HMG box domain-containing protein (SMARCE1), Gallus gallus [F1NCC9]

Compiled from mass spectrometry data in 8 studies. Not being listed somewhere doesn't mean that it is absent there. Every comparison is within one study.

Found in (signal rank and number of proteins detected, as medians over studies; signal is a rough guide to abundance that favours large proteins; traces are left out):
* chondrogenic micromass culture	rank 810 of 5900 (1 study)
* bursa of Fabricius (Gallus gallus with Reticuloendotheliosis virus)	rank 1200 of 5600 (1 study)
* midbrain	rank 1500 of 5800 (1 study)
* DT40 cells	rank 1400 of 5100 (2 studies, 1200 to 1600)
* brain	rank 2700 of 6300 (1 study)
* liver	rank 3700 of 5300 (1 study)

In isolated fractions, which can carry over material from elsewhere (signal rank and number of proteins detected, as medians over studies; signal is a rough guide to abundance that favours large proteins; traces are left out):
* DT40 cells, chromatin	rank 480 of 4200 (1 study)

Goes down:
* day 15 vs day 1 of chondrogenic culture [chondrogenic micromass cultures from chicken embryonic limb bud chondroprogenitor cells]: 4.9× (n=3)
* day 6 vs day 1 of chondrogenic culture [chondrogenic micromass cultures from chicken embryonic limb bud chondroprogenitor cells]: 6.4× (n=3)

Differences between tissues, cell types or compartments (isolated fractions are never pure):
* migrasomes (collagen) vs cell body [Gallus gallus embryo cells]: 2.9× lower (n=3)
* migrasomes (trypsin) vs cell body [Gallus gallus embryo cells]: 2.7× lower (n=2)